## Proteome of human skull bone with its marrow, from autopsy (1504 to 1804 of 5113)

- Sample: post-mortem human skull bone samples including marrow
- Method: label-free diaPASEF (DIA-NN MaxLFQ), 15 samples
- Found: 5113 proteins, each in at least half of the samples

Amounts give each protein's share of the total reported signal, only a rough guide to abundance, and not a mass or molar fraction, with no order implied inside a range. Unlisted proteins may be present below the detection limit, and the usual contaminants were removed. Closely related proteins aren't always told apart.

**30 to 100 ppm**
- ABCE1 – ATP-binding cassette sub-family E member 1
- ABHD10 – Palmitoyl-protein thioesterase ABHD10, mitochondrial
- ABRACL – Costars family protein ABRACL
- ACAA1 – 3-ketoacyl-CoA thiolase, peroxisomal
- ACADS – Short-chain specific acyl-CoA dehydrogenase, mitochondrial
- ACIN1 – Apoptotic chromatin condensation inducer in the nucleus
- ACSL3 – Fatty acid CoA ligase Acsl3
- ADA2 – Adenosine deaminase 2
- ADGRE5 – Adhesion G protein-coupled receptor E5
- ADK – Adenosine kinase
- AEBP1 – Adipocyte enhancer-binding protein 1
- AGRN – Agrin
- AIF1 – Allograft inflammatory factor 1
- ALDH18A1 – Delta-1-pyrroline-5-carboxylate synthase
- ALDH7A1 – Alpha-aminoadipic semialdehyde dehydrogenase
- ALG5 – Dolichyl-phosphate beta-glucosyltransferase
- ANK2 – Ankyrin-2
- AP1G1 – AP-1 complex subunit gamma-1
- AP1S2 – AP-1 complex subunit sigma-2
- AP2S1 – AP-2 complex subunit sigma
- APEX1 – DNA repair nuclease/redox regulator APEX1
- APOBR – Apolipoprotein B receptor
- APOM – Apolipoprotein M
- ARF6 – ADP-ribosylation factor 6
- ASL – Argininosuccinate lyase
- ASPN – Asporin
- ATL3 – Atlastin-3
- ATP1B1 – Sodium/potassium-transporting ATPase subunit beta-1
- ATP1B3 – Sodium/potassium-transporting ATPase subunit beta-3
- BID – BH3-interacting domain death agonist
- BLMH – Bleomycin hydrolase
- BST2 – Bone marrow stromal antigen 2
- BUB3 – Mitotic checkpoint protein BUB3
- BZW1 – eIF5-mimic protein 2
- C8B – Complement component C8 beta chain
- CAB39L – Calcium-binding protein 39-like
- CAPG – Macrophage-capping protein
- CAV1 – Caveolin-1
- CAVIN2 – Caveolae-associated protein 2
- CBFB – Core-binding factor subunit beta
- CCAR1 – Cell division cycle and apoptosis regulator protein 1
- CCDC168 – Leucine-rich repeat transmembrane protein CCDC168
- CD44 – CD44 antigen
- CD74 – HLA class II histocompatibility antigen gamma chain
- CDK1 – Cyclin-dependent kinase 1
- CHMP1A – Charged multivesicular body protein 1a
- CIRBP – Cold-inducible RNA-binding protein
- CIT – Citron Rho-interacting kinase
- CMAS – N-acylneuraminate cytidylyltransferase
- CMBL – Carboxymethylenebutenolidase homolog
- COASY – Bifunctional coenzyme A synthase
- COCH – Cochlin
- COL4A1 – Collagen alpha-1(IV) chain
- COL4A2 – Collagen alpha-2(IV) chain
- COMT – Catechol O-methyltransferase
- COPG1 – Coatomer subunit gamma-1
- CPN2 – Carboxypeptidase N subunit 2
- CPSF1 – Cleavage and polyadenylation specificity factor subunit 1
- CREG1 – Protein CREG1
- CRKL – Crk-like protein
- CRYZ – Quinone oxidoreductase
- CSNK2A1 – Casein kinase II subunit alpha
- CST3 – Cystatin-C
- CTBS – Di-N-acetylchitobiase
- CYB5R4 – Cytochrome b5 reductase 4
- DAAM1 – Disheveled-associated activator of morphogenesis 1
- DCTN6 – Dynactin subunit 6
- DCUN1D1 – DCN1-like protein 1
- DDX21 – Nucleolar RNA helicase 2
- DDX23 – Probable ATP-dependent RNA helicase DDX23
- DDX46 – Probable ATP-dependent RNA helicase DDX46
- DERA – Deoxyribose-phosphate aldolase
- DNAJB1 – DnaJ homolog subfamily B member 1
- DNAJC13 – DnaJ homolog subfamily C member 13
- DNAJC9 – DnaJ homolog subfamily C member 9
- DNM3 – Dynamin-3
- DNMT1 – DNA (cytosine-5)-methyltransferase 1
- DPH1 – 2-(3-amino-3-carboxypropyl)histidine synthase subunit 1
- DPP8 – Dipeptidyl peptidase 8
- DYNLL1 – Dynein light chain 1, cytoplasmic
- EFL1 – Elongation factor-like GTPase 1
- EHD4 – EH domain-containing protein 4
- EIF1B/EIF1 – Eukaryotic translation initiation factor 1b
- EIF2AK2 – Interferon-induced, double-stranded RNA-activated protein kinase
- EIF3J – Eukaryotic translation initiation factor 3 subunit J
- EIF4E – Eukaryotic translation initiation factor 4E
- EIF5 – Eukaryotic translation initiation factor 5
- EIF6 – Eukaryotic translation initiation factor 6
- ELOB – Elongin-B
- ERLIN2 – Erlin-2
- ESYT2 – Extended synaptotagmin-2
- ETFDH – Electron transfer flavoprotein-ubiquinone oxidoreductase, mitochondrial
- EWSR1 – RNA-binding protein EWS
- F11R – Junctional adhesion molecule A
- FDPS – Farnesyl pyrophosphate synthase
- FGR – Tyrosine-protein kinase Fgr
- FHL1 – Four and a half LIM domains protein 1
- FMNL1 – Formin-like protein 1
- FN3K – Fructosamine-3-kinase
- FUCA1 – Tissue alpha-L-fucosidase
- GAPVD1 – GTPase-activating protein and VPS9 domain-containing protein 1
- GBE1 – 1,4-alpha-glucan-branching enzyme
- GLB1 – Beta-galactosidase
- GLIPR2 – Golgi-associated plant pathogenesis-related protein 1
- GM2A – Ganglioside GM2 activator
- GMPPA – Mannose-1-phosphate guanylyltransferase regulatory subunit alpha
- GMPR2 – GMP reductase 2
- GNA14/GNA11/GNAQ – Guanine nucleotide-binding protein subunit alpha-14
- GNPDA1 – Glucosamine-6-phosphate deaminase 1
- GPS1 – COP9 signalosome complex subunit 1
- GPX4 – Phospholipid hydroperoxide glutathione peroxidase GPX4
- GRN – Progranulin
- GTF2I – General transcription factor II-I
- HARS2 – Histidine--tRNA ligase, mitochondrial
- HEBP2 – Heme-binding protein 2
- HGS – Hepatocyte growth factor-regulated tyrosine kinase substrate
- HLA-DPA1 – HLA class II histocompatibility antigen, DP alpha 1 chain
- HLA-DRB1 – HLA class II histocompatibility antigen, DRB1 beta chain
- HNMT – Histamine N-methyltransferase
- HNRNPA0 – Heterogeneous nuclear ribonucleoprotein A0
- HSDL2 – Hydroxysteroid dehydrogenase-like protein 2
- HSPH1 – Heat shock protein 105 kDa
- HUWE1 – E3 ubiquitin-protein ligase HUWE1
- IDH3G – Isocitrate dehydrogenase [NAD] subunit gamma, mitochondrial
- IGBP1 – Immunoglobulin-binding protein 1
- IGHV5-51 – Immunoglobulin heavy variable 5-51
- IGKV4-1 – Immunoglobulin kappa variable 4-1
- IL18 – Interleukin-18
- IMPA1 – Inositol monophosphatase 1
- IMPDH1 – Inosine-5'-monophosphate dehydrogenase 1
- INTS1 – Integrator complex subunit 1
- IPO5 – Importin-5
- IST1 – IST1 homolog
- ISYNA1 – Inositol-3-phosphate synthase 1
- JAKMIP2 – Janus kinase and microtubule-interacting protein 2
- KDM2A – Lysine-specific demethylase 2A
- KDM3B – Lysine-specific demethylase 3B
- KHDRBS1 – KH domain-containing, RNA-binding, signal transduction-associated protein 1
- KIF5B – Kinesin-1 heavy chain
- LAMA4 – Laminin subunit alpha-4
- LAMB2 – Laminin subunit beta-2
- LCMT1 – Leucine carboxyl methyltransferase 1
- LNPEP – Leucyl-cystinyl aminopeptidase
- LPCAT2 – Lysophosphatidylcholine acyltransferase 2
- LRBA – Lipopolysaccharide-responsive and beige-like anchor protein
- LRPAP1 – Alpha-2-macroglobulin receptor-associated protein
- LRRC47 – Leucine-rich repeat-containing protein 47
- LSM2 – U6 snRNA-associated Sm-like protein LSm2
- LSM4 – U6 snRNA-associated Sm-like protein LSm4
- LUC7L2 – Putative RNA-binding protein Luc7-like 2
- MAOA – Amine oxidase [flavin-containing] A
- MAP2K2 – Dual specificity mitogen-activated protein kinase kinase 2
- MAPRE1 – Microtubule-associated protein RP/EB family member 1
- MCCC2 – Methylcrotonoyl-CoA carboxylase beta chain, mitochondrial
- MCU – Calcium uniporter protein, mitochondrial
- ME1 – NADP-dependent malic enzyme
- MESD – LRP chaperone MESD
- Mgu – Uroporphyrinogen-III synthase
- MIB1 – E3 ubiquitin-protein ligase MIB1
- MIEN1 – Migration and invasion enhancer 1
- MKI67 – Proliferation marker protein Ki-67
- MOB1B/MOB1A – MOB kinase activator 1B
- MRE11 – Double-strand break repair protein MRE11
- MRPL37 – Large ribosomal subunit protein mL37
- MSH2 – DNA mismatch repair protein Msh2
- MSRA – Mitochondrial peptide methionine sulfoxide reductase
- MYH2 – Myosin-2
- MYL2 – Myosin regulatory light chain 2, ventricular/cardiac muscle isoform
- MYL4 – Myosin light chain 4
- NAAA – N-acylethanolamine-hydrolyzing acid amidase
- NARS1 – Asparagine--tRNA ligase, cytoplasmic
- NCAM1 – Neural cell adhesion molecule 1
- NCSTN – Nicastrin
- NDUFV2 – NADH dehydrogenase [ubiquinone] flavoprotein 2, mitochondrial
- NIPSNAP3A – Protein NipSnap homolog 3A
- NIT2 – Omega-amidase NIT2
- NOP56 – Nucleolar protein 56
- NQO2 – Ribosyldihydronicotinamide dehydrogenase [quinone]
- NSUN2 – RNA cytosine C(5)-methyltransferase NSUN2
- NT5E – 5'-nucleotidase
- NUCB1 – Nucleobindin-1
- NUDT3 – Diphosphoinositol polyphosphate phosphohydrolase 1
- NUDT5 – ADP-sugar pyrophosphatase
- OLR1 – Oxidized low-density lipoprotein receptor 1
- OPA1 – Dynamin-like GTPase OPA1, mitochondrial
- PADI2 – Protein-arginine deiminase type-2
- PADI4 – Protein-arginine deiminase type-4
- PARP1 – Poly [ADP-ribose] polymerase 1
- PC – Pyruvate carboxylase, mitochondrial
- PCBD2 – Pterin-4-alpha-carbinolamine dehydratase 2
- PCCB – Propionyl-CoA carboxylase beta chain, mitochondrial
- PDCD4 – Programmed cell death protein 4
- PDIA5 – Protein disulfide-isomerase A5
- PDLIM1 – PDZ and LIM domain protein 1
- PDLIM5 – PDZ and LIM domain protein 5
- PFAS – Phosphoribosylformylglycinamidine synthase
- PHGDH – D-3-phosphoglycerate dehydrogenase
- PHKA1 – Phosphorylase b kinase regulatory subunit alpha, skeletal muscle isoform
- PIK3AP1 – Phosphoinositide 3-kinase adapter protein 1
- PLAA – Phospholipase A-2-activating protein
- PLEK – Pleckstrin
- PLOD3 – Multifunctional procollagen lysine hydroxylase and glycosyltransferase LH3
- PLPBP – Pyridoxal phosphate homeostasis protein
- POLA1 – DNA polymerase alpha catalytic subunit
- POLG – DNA polymerase subunit gamma-1
- PPIL1 – Peptidyl-prolyl cis-trans isomerase-like 1
- PPOX – Protoporphyrinogen oxidase
- PPP3R1 – Calcineurin subunit B type 1
- PREP – Prolyl endopeptidase
- PRKCD – Protein kinase C delta type
- PRPF6 – Pre-mRNA-processing factor 6
- PRPSAP2 – Phosphoribosyl pyrophosphate synthase-associated protein 2
- PSMD7 – 26S proteasome non-ATPase regulatory subunit 7
- PTBP2 – Polypyrimidine tract-binding protein 2
- PTPN11 – Tyrosine-protein phosphatase non-receptor type 11
- PTPRJ – Receptor-type tyrosine-protein phosphatase eta
- PTRHD1 – Putative peptidyl-tRNA hydrolase PTRHD1
- PUF60 – Poly(U)-binding-splicing factor PUF60
- QARS1 – Glutamine--tRNA ligase
- QDPR – Dihydropteridine reductase
- QSOX1 – Sulfhydryl oxidase 1
- RAB18 – Ras-related protein Rab-18
- RAB2B – Ras-related protein Rab-2B
- RAB5B – Ras-related protein Rab-5B
- RAB8B – Ras-related protein Rab-8B
- RALB – Ras-related protein Ral-B
- RAP1A – Ras-related protein Rap-1A
- RBM14 – RNA-binding protein 14
- RBMX/RBMXL1 – RNA-binding motif protein, X chromosome
- RCN1 – Reticulocalbin-1
- RFC4 – Replication factor C subunit 4
- RHEB – GTP-binding protein Rheb
- RMDN3 – Regulator of microtubule dynamics protein 3
- RNASEH2C – Ribonuclease H2 subunit C
- RNF123 – E3 ubiquitin-protein ligase RNF123
- RP2 – Protein XRP2
- RPL21 – Large ribosomal subunit protein eL21
- RPS24 – Small ribosomal subunit protein eS24
- RSL1D1 – Ribosomal L1 domain-containing protein 1
- S100A10 – Protein S100-A10
- SAR1B – Small COPII coat GTPase SAR1B
- SERBP1 – SERPINE1 mRNA-binding protein 1
- SERPINA10 – Protein Z-dependent protease inhibitor
- SERPINA4 – Kallistatin
- SERPINA5 – Plasma serine protease inhibitor
- SH3GL1 – Endophilin-A2
- SH3GLB2 – Endophilin-B2
- SH3KBP1 – SH3 domain-containing kinase-binding protein 1
- SKIC8 – Superkiller complex protein 8
- SLC25A20 – Mitochondrial carnitine/acylcarnitine carrier protein
- SLC2A3 – Solute carrier family 2, facilitated glucose transporter member 3
- SLC44A2 – Choline transporter-like protein 2
- SMARCA5 – SWI/SNF-related matrix-associated actin-dependent regulator of chromatin subfamily A member 5
- SNX2 – Sorting nexin-2
- SRPRA – Signal recognition particle receptor subunit alpha
- SRPRB – Signal recognition particle receptor subunit beta
- SRRT – Serrate RNA effector molecule homolog
- STAMBPL1 – AMSH-like protease
- STK10 – Serine/threonine-protein kinase 10
- STXBP1 – Syntaxin-binding protein 1
- STXBP2 – Syntaxin-binding protein 2
- SUCLG2 – Succinate--CoA ligase [GDP-forming] subunit beta, mitochondrial
- SYT4 – Synaptotagmin-4
- TAF1C – TATA box-binding protein-associated factor RNA polymerase I subunit C
- TARDBP – TAR DNA-binding protein 43
- TARS3/TARS1 – Threonine--tRNA ligase 2, cytoplasmic
- TFAM – Transcription factor A, mitochondrial
- THRAP3 – Thyroid hormone receptor-associated protein 3
- THYN1 – Thymocyte nuclear protein 1
- TIMM13 – Mitochondrial import inner membrane translocase subunit Tim13
- TM9SF4 – Transmembrane 9 superfamily member 4
- TMA7 – Translation machinery-associated protein 7
- TMEM205 – Transmembrane protein 205
- TMEM68 – DGAT1/2-independent enzyme synthesizing storage lipids
- TMT1A – Thiol S-methyltransferase TMT1A
- TMX4 – Thioredoxin-related transmembrane protein 4
- TNFAIP8 – Tumor necrosis factor alpha-induced protein 8
- TNNI1 – Troponin I, slow skeletal muscle
- TOMM40 – Mitochondrial import receptor subunit TOM40 homolog
- TRAPPC5 – Trafficking protein particle complex subunit 5
- TSNAX – Translin-associated protein X
- TTLL12 – Tubulin--tyrosine ligase-like protein 12
- TWF2 – Twinfilin-2
- U2SURP – U2 snRNP-associated SURP motif-containing protein
- UBA2 – SUMO-activating enzyme subunit 2
- UBE2D2 – Ubiquitin-conjugating enzyme E2 D2
- UBL4A – Ubiquitin-like protein 4A
- UBTF – Nucleolar transcription factor 1
- UFM1 – Ubiquitin-fold modifier 1
- UNC13D – Protein unc-13 homolog D
- USP7 – Ubiquitin carboxyl-terminal hydrolase 7
- USP9X – Ubiquitin carboxyl-terminal hydrolase 9X
- UVRAG – UV radiation resistance-associated gene protein
- VAPA – Vesicle-associated membrane protein-associated protein A
- VAV1 – Proto-oncogene vav
- VPS13A – Intermembrane lipid transfer protein VPS13A
- VPS29 – Vacuolar protein sorting-associated protein 29
- VPS4A – Vacuolar protein sorting-associated protein 4A
- WARS1 – Tryptophan--tRNA ligase, cytoplasmic
- YOD1 – Ubiquitin thioesterase OTU1
- ZFYVE26 – Zinc finger FYVE domain-containing protein 26